**Drosophila melanogaster cold, UPAR/Ly6 domain-containing protein cold [Q9VPR7]**

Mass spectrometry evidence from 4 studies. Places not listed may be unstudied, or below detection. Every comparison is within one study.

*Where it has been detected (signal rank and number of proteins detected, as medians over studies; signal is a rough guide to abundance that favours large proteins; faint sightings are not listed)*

  female reproductive tract — no. 910 of 1700 (1 study)
  male accessory gland — no. 990 of 1500 (1 study)
  prepupa — no. 4300 of 6900 (1 study)

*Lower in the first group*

  dissected guts of adult male Drosophila melanogaster; P. entomophila infection (6 h) vs uninfected: 2x (n=5)
  dissected guts of adult female Drosophila melanogaster; P. entomophila infection (16 h) vs uninfected: 2.4x (n=5)
  whole third instar Drosophila melanogaster larvae; heterozygous atg2 mutation vs mtDNA mutator alone: 1.8x (n=4)